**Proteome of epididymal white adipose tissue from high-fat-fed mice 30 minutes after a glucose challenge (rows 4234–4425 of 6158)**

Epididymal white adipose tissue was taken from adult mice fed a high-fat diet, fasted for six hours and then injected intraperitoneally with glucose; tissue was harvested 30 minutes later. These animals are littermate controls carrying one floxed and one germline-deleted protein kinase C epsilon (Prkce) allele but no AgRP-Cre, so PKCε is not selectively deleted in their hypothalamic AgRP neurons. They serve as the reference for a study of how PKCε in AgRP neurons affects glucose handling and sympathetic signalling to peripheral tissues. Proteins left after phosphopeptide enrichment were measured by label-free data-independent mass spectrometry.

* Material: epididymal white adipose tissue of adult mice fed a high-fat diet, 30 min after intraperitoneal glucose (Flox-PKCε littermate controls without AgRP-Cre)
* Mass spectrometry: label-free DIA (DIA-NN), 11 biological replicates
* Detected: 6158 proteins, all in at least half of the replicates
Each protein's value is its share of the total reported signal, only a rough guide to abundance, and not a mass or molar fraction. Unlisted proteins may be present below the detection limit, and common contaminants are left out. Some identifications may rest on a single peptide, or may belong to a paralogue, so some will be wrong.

Stk11 (Serine/threonine-protein kinase STK11) [Q9WTK7]: 13 ppm; Eif2d (Eukaryotic translation initiation factor 2D) [Q61211]: 13 ppm; Mrpl15 (Large ribosomal subunit protein uL15m) [Q9CPR5]: 13 ppm; Stxbp4 (Syntaxin-binding protein 4) [Q9WV89]: 13 ppm; Rab3il1 (Guanine nucleotide exchange factor for Rab-3A) [Q8VDV3]: 13 ppm; Zc3h14 (Zinc finger CCCH domain-containing protein 14) [Q8BJ05]: 13 ppm; Rab23 (Ras-related protein Rab-23) [P35288]: 13 ppm; Rgl2 (Ral guanine nucleotide dissociation stimulator-like 2) [Q61193]: 13 ppm; Jak1 (Tyrosine-protein kinase JAK1) [P52332]: 13 ppm; Ntpcr (Cancer-related nucleoside-triphosphatase homolog) [Q9CQA9]: 13 ppm; Prpf18 (Pre-mRNA-splicing factor 18) [Q8BM39]: 13 ppm; Lmo7: 13 ppm; Pdlim2 (PDZ and LIM domain protein 2) [Q8R1G6]: 13 ppm; Aagab (Alpha- and gamma-adaptin-binding protein p34) [Q8R2R3]: 13 ppm; Vps53 (Vacuolar protein sorting-associated protein 53 homolog) [Q8CCB4]: 13 ppm; Rraga (Ras-related GTP-binding protein A) [Q80X95]: 13 ppm; Srsf4 (Serine/arginine-rich splicing factor 4) [Q8VE97]: 13 ppm; Ppih (Peptidyl-prolyl cis-trans isomerase H) [Q9D868]: 13 ppm; Stk3 (Serine/threonine-protein kinase 3) [Q9JI10]: 13 ppm.
Gtf2e1 (General transcription factor IIE subunit 1) [Q9D0D5]: 13 ppm; Cox7a1 (Cytochrome c oxidase subunit 7A1, mitochondrial) [P56392]: 13 ppm; Myl1 (Myosin light chain 1/3, skeletal muscle isoform) [P05977]: 13 ppm; Cdk11b (Cyclin-dependent kinase 11B) [P24788]: 13 ppm; Sting1 (Stimulator of interferon genes protein) [Q3TBT3]: 13 ppm; Sin3a (Paired amphipathic helix protein Sin3a) [Q60520]: 13 ppm; Gucy1a1 (Guanylate cyclase soluble subunit alpha-1) [Q9ERL9]: 13 ppm; Pfn2 (Profilin-2) [Q9JJV2]: 13 ppm; Exosc3 (Exosome complex component RRP40) [Q7TQK4]: 13 ppm; Slc39a14 (Metal cation symporter ZIP14) [Q75N73]: 13 ppm; Zgpat (Zinc finger CCCH-type with G patch domain-containing protein) [Q8VDM1]: 13 ppm; Zyg11b (Protein zyg-11 homolog B) [Q3UFS0]: 13 ppm; Habp4 (Intracellular hyaluronan-binding protein 4) [Q9JKS5]: 13 ppm; Hmcn2 (Hemicentin-2) [A2AJ76]: 13 ppm; Pfdn4: 13 ppm; Exosc7 (Exosome complex exonuclease RRP42) [Q9D0M0]: 13 ppm; Mospd1 (Motile sperm domain-containing protein 1) [Q8VEL0]: 13 ppm; Lars2 (Probable leucine--tRNA ligase, mitochondrial) [Q8VDC0]: 13 ppm; Pds5b (Sister chromatid cohesion protein PDS5 homolog B) [Q4VA53]: 13 ppm.
Gtf3c1 (General transcription factor 3C polypeptide 1) [Q8K284]: 13 ppm; Slc35f6 (Solute carrier family 35 member F6) [Q8VE96]: 13 ppm; Smad4 (Mothers against decapentaplegic homolog 4) [P97471]: 13 ppm; Acot6 (Acyl-coenzyme A thioesterase 6) [Q32Q92]: 13 ppm; Arfip2 (Arfaptin-2) [Q8K221]: 13 ppm; Prune2 (Protein prune homolog 2) [Q52KR3]: 13 ppm; Polr2j (DNA-directed RNA polymerase II subunit RPB11) [O08740]: 13 ppm; Eefsec (Selenocysteine-specific elongation factor) [Q9JHW4]: 13 ppm; Snx30 (Sorting nexin-30) [Q8CE50]: 13 ppm; Arhgap26 (Rho GTPase-activating protein 26) [Q6ZQ82]: 13 ppm; Ube2a (Ubiquitin-conjugating enzyme E2 A) [Q9Z255]: 13 ppm; Trappc5 (Trafficking protein particle complex subunit 5) [Q9CQA1]: 13 ppm; Shc1 (SHC-transforming protein 1) [P98083]: 13 ppm; Pacs2 (Phosphofurin acidic cluster sorting protein 2) [Q3V3Q7]: 13 ppm; Ccpg1 (Cell cycle progression protein 1) [Q640L3]: 13 ppm; Usp10 (Ubiquitin carboxyl-terminal hydrolase 10) [P52479]: 13 ppm; Bnip3l (BCL2/adenovirus E1B 19 kDa protein-interacting protein 3-like) [Q9Z2F7]: 13 ppm; Ncapg: 13 ppm; Fbxl15 (F-box/LRR-repeat protein 15) [Q91W61]: 13 ppm.
Mrpl23 (Large ribosomal subunit protein uL23m) [O35972]: 13 ppm; Poldip3 (Polymerase delta-interacting protein 3) [Q8BG81]: 13 ppm; Akt1 (RAC-alpha serine/threonine-protein kinase) [P31750]: 13 ppm; Fam241a (Uncharacterized protein FAM241A) [Q9CZL2]: 13 ppm; Dhfr (Dihydrofolate reductase) [P00375]: 13 ppm; Xpo5 (Exportin-5) [Q924C1]: 13 ppm; Sik2 (Serine/threonine-protein kinase SIK2) [Q8CFH6]: 13 ppm; Ubr5 (E3 ubiquitin-protein ligase UBR5) [Q80TP3]: 13 ppm; Btk (Tyrosine-protein kinase BTK) [P35991]: 13 ppm; Abca9 (ATP-binding cassette sub-family A member 9) [Q8K449]: 13 ppm; Rfc2 (Replication factor C subunit 2) [Q9WUK4]: 13 ppm; Fxr2 (RNA-binding protein FXR2) [Q9WVR4]: 13 ppm; Akap8 (A-kinase anchor protein 8) [Q9DBR0]: 13 ppm; Cand2 (Cullin-associated NEDD8-dissociated protein 2) [Q6ZQ73]: 13 ppm; Otud4 (OTU domain-containing protein 4) [B2RRE7]: 13 ppm; Mcm2 (DNA replication licensing factor MCM2) [P97310]: 13 ppm; Mcl1 (Induced myeloid leukemia cell differentiation protein Mcl-1 homolog) [P97287]: 13 ppm; Mup3 (Major urinary protein 3) [P04939]: 13 ppm; Hmg20a (High mobility group protein 20A) [Q9DC33]: 13 ppm.
Wac (WW domain-containing adapter protein with coiled-coil) [Q924H7]: 13 ppm; Mrps5 (Small ribosomal subunit protein uS5m) [Q99N87]: 13 ppm; Zc3h7a: 13 ppm; Snrpf (Small nuclear ribonucleoprotein F) [P62307]: 13 ppm; Ighv4-1: 12 ppm; Anxa8 (Annexin A8) [O35640]: 12 ppm; Otulin (Ubiquitin thioesterase otulin) [Q3UCV8]: 12 ppm; Mcm5 (DNA replication licensing factor MCM5) [P49718]: 12 ppm; Rnmt (mRNA cap guanine-N(7) methyltransferase) [Q9D0L8]: 12 ppm; Coq7 (NADPH-dependent 3-demethoxyubiquinone 3-hydroxylase, mitochondrial) [P97478]: 12 ppm; Ttc19 (Tetratricopeptide repeat protein 19, mitochondrial) [Q8CC21]: 12 ppm; Mrps26 (Small ribosomal subunit protein mS26) [Q80ZS3]: 12 ppm; Oxnad1 (Oxidoreductase NAD-binding domain-containing protein 1) [Q8VE38]: 12 ppm; Tango2 (Transport and Golgi organization 2 homolog) [P54797]: 12 ppm; Ankib1 (Ankyrin repeat and IBR domain-containing protein 1) [Q6ZPS6]: 12 ppm; Arhgap29 (Rho GTPase-activating protein 29) [Q8CGF1]: 12 ppm; Plekhm1 (Pleckstrin homology domain-containing family M member 1) [Q7TSI1]: 12 ppm; Phykpl (5-phosphohydroxy-L-lysine phospho-lyase) [Q8R1K4]: 12 ppm; Mink1 (Misshapen-like kinase 1) [Q9JM52]: 12 ppm.
Crlf3 (Cytokine receptor-like factor 3) [Q9Z2L7]: 12 ppm; Cdc5l (Cell division cycle 5-like protein) [Q6A068]: 12 ppm; Gfm2 (Ribosome-releasing factor 2, mitochondrial) [Q8R2Q4]: 12 ppm; F3 (Tissue factor) [P20352]: 12 ppm; Igkv15-103 (Immunoglobulin kappa chain variable 15-103): 12 ppm; Adcy5 (Adenylate cyclase type 5) [P84309]: 12 ppm; Dhps (Deoxyhypusine synthase) [Q3TXU5]: 12 ppm; Pelp1 (Proline-, glutamic acid- and leucine-rich protein 1) [Q9DBD5]: 12 ppm; Txnrd3 (Thioredoxin reductase 3) [Q99MD6]: 12 ppm; Ogfod3 (2-oxoglutarate and iron-dependent oxygenase domain-containing protein 3) [Q9D136]: 12 ppm; Sp3 (Transcription factor Sp3) [O70494]: 12 ppm; Rmdn2 (Regulator of microtubule dynamics protein 2) [Q8BSE0]: 12 ppm; Eml4 (Echinoderm microtubule-associated protein-like 4) [Q3UMY5]: 12 ppm; Cdc42ep2 (Cdc42 effector protein 2) [Q8JZX9]: 12 ppm; Shfl (Shiftless antiviral inhibitor of ribosomal frameshifting protein homolog) [Q8CAK3]: 12 ppm; Prkab2 (5'-AMP-activated protein kinase subunit beta-2) [Q6PAM0]: 12 ppm; Rabggtb (Geranylgeranyl transferase type-2 subunit beta) [P53612]: 12 ppm; Uhrf1bp1l: 12 ppm; Tgfbr3 (Transforming growth factor beta receptor type 3) [O88393]: 12 ppm.
Galnt4 (Polypeptide N-acetylgalactosaminyltransferase 4) [O08832]: 12 ppm; Abcg2 (Broad substrate specificity ATP-binding cassette transporter ABCG2) [Q7TMS5]: 12 ppm; Cars2 (Probable cysteine--tRNA ligase, mitochondrial) [Q8BYM8]: 12 ppm; Dym (Dymeclin) [Q8CHY3]: 12 ppm; Stk16 (Serine/threonine-protein kinase 16) [O88697]: 12 ppm; Ubl7 (Ubiquitin-like protein 7) [Q91W67]: 12 ppm; Sf3b4 (Splicing factor 3B subunit 4) [Q8QZY9]: 12 ppm; Arhgef17 (Rho guanine nucleotide exchange factor 17) [Q80U35]: 12 ppm; Rint1 (RAD50-interacting protein 1) [Q8BZ36]: 12 ppm; Wwtr1 (WW domain-containing transcription regulator protein 1) [Q9EPK5]: 12 ppm; Slc9a1 (Sodium/hydrogen exchanger 1) [Q61165]: 12 ppm; Smarca4 (SWI/SNF-related matrix-associated actin-dependent regulator of chromatin subfamily A member 4) [Q3TKT4]: 12 ppm; Stag1 (Cohesin subunit SA-1) [Q9D3E6]: 12 ppm; Wapl (Wings apart-like protein homolog) [Q65Z40]: 12 ppm; Ifit3b: 12 ppm; Map1b (Microtubule-associated protein 1B) [P14873]: 12 ppm; Papss1 (Bifunctional 3'-phosphoadenosine 5'-phosphosulfate synthase 1) [Q60967]: 12 ppm; Dtd1 (D-aminoacyl-tRNA deacylase 1) [Q9DD18]: 12 ppm; Arhgap6 (Rho GTPase-activating protein 6) [O54834]: 12 ppm.
Kif3a (Kinesin-like protein KIF3A) [P28741]: 12 ppm; Lcp2 (Lymphocyte cytosolic protein 2) [Q60787]: 12 ppm; Gga2 (ADP-ribosylation factor-binding protein GGA2) [Q6P5E6]: 12 ppm; Fhl5 (Four and a half LIM domains protein 5) [Q9WTX7]: 12 ppm; Grap (GRB2-related adapter protein) [Q9CX99]: 12 ppm; Lrrc40 (Leucine-rich repeat-containing protein 40) [Q9CRC8]: 12 ppm; Kiaa2013 (Uncharacterized protein KIAA2013) [Q91X21]: 12 ppm; Mrpl39 (Large ribosomal subunit protein mL39) [Q9JKF7]: 12 ppm; Mrps23 (Small ribosomal subunit protein mS23) [Q8VE22]: 12 ppm; Emc6 (ER membrane protein complex subunit 6) [Q9CQW0]: 12 ppm; Polr2a (DNA-directed RNA polymerase II subunit RPB1) [P08775]: 12 ppm; Osgep (tRNA N6-adenosine threonylcarbamoyltransferase) [Q8BWU5]: 12 ppm; Plcb4: 12 ppm; Mrpl38 (Large ribosomal subunit protein mL38) [Q8K2M0]: 12 ppm; Nav1 (Neuron navigator 1) [Q8CH77]: 12 ppm; G6pc3 (Glucose-6-phosphatase 3) [Q6NSQ9]: 12 ppm; Mdc1 (Mediator of DNA damage checkpoint protein 1) [Q5PSV9]: 12 ppm; Prkd2 (Serine/threonine-protein kinase D2) [Q8BZ03]: 12 ppm; Dhtkd1 (2-oxoadipate dehydrogenase complex component E1) [A2ATU0]: 12 ppm.
Porcn (Protein-serine O-palmitoleoyltransferase porcupine) [Q9JJJ7]: 12 ppm; Fbxl8 (F-box/LRR-repeat protein 8) [Q8CIG9]: 12 ppm; Usp19 (Ubiquitin carboxyl-terminal hydrolase 19) [Q3UJD6]: 12 ppm; Timm22 (Mitochondrial import inner membrane translocase subunit Tim22) [Q9CQ85]: 12 ppm; Was (Actin nucleation-promoting factor WAS) [P70315]: 12 ppm; Pald1 (Paladin) [P70261]: 12 ppm; Card19 (Caspase recruitment domain-containing protein 19) [Q9D1I2]: 12 ppm; Ifi207: 12 ppm; Prnp (Major prion protein) [P04925]: 12 ppm; Nup35 (Nucleoporin NUP35) [Q8R4R6]: 12 ppm; Ikbkb (Inhibitor of nuclear factor kappa-B kinase subunit beta) [O88351]: 12 ppm; Itpripl1 (Inositol 1,4,5-trisphosphate receptor-interacting protein-like 1) [A2ASA8]: 12 ppm; Acsl3 (Fatty acid CoA ligase Acsl3) [Q9CZW4]: 12 ppm; Ighv1-81: 12 ppm; Epx (Eosinophil peroxidase) [P49290]: 12 ppm; Wipi1 (WD repeat domain phosphoinositide-interacting protein 1) [Q8R3E3]: 12 ppm; Lifr (Leukemia inhibitory factor receptor) [P42703]: 12 ppm; Tor2a: 12 ppm; Enpp5 (Ectonucleotide pyrophosphatase/phosphodiesterase family member 5) [Q9EQG7]: 12 ppm.
Rdh11 (Retinol dehydrogenase 11) [Q9QYF1]: 12 ppm; Vps37a (Vacuolar protein sorting-associated protein 37A) [Q8CHS8]: 12 ppm; Tbl1x (F-box-like/WD repeat-containing protein TBL1X) [Q9QXE7]: 12 ppm; Hykk (Hydroxylysine kinase) [Q5U5V2]: 12 ppm; Tgoln1 (Trans-Golgi network integral membrane protein 1) [Q62313]: 12 ppm; Cfdp1 (Craniofacial development protein 1) [O88271]: 12 ppm; Glipr1 (Glioma pathogenesis-related protein 1) [Q9CWG1]: 12 ppm; Msr1 (Macrophage scavenger receptor types I and II) [P30204]: 12 ppm; Itgb3 (Integrin beta-3) [O54890]: 12 ppm; Rtn4ip1 (NAD(P)H oxidoreductase RTN4IP1, mitochondrial) [Q924D0]: 12 ppm; Ntan1 (Protein N-terminal asparagine amidohydrolase) [Q64311]: 12 ppm; Trmt2a (tRNA (uracil-5-)-methyltransferase homolog A) [Q8BNV1]: 12 ppm; Gmpr (GMP reductase 1) [Q9DCZ1]: 12 ppm; Rnf141 (RING finger protein 141) [Q99MB7]: 12 ppm; Bach1 (Transcription regulator protein BACH1) [P97302]: 12 ppm; Alg11 (GDP-Man:Man(3)GlcNAc(2)-PP-Dol alpha-1,2-mannosyltransferase) [Q3TZM9]: 12 ppm; Zfand6 (AN1-type zinc finger protein 6) [Q9DCH6]: 12 ppm; Strip1 (Striatin-interacting protein 1) [Q8C079]: 12 ppm; Traf7 (E3 ubiquitin-protein ligase TRAF7) [Q922B6]: 12 ppm.
Snx7 (Sorting nexin-7) [Q9CY18]: 12 ppm; Farp1 (FERM, ARHGEF and pleckstrin domain-containing protein 1) [F8VPU2]: 12 ppm.